**MCFD2 Uncharacterized protein in Bos taurus**

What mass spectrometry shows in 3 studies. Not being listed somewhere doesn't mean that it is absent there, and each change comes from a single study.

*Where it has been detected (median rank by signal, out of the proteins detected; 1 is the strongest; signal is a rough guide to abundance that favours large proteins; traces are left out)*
- anterior pituitary: no. 670 of 3800 (1 study)
- vitreous humor: no. 580 of 1200 (1 study)

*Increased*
- estrous cycle day 8-12 vs day 5-7 — corpus luteum of German Fleckvieh dairy cows — 2× (n=8)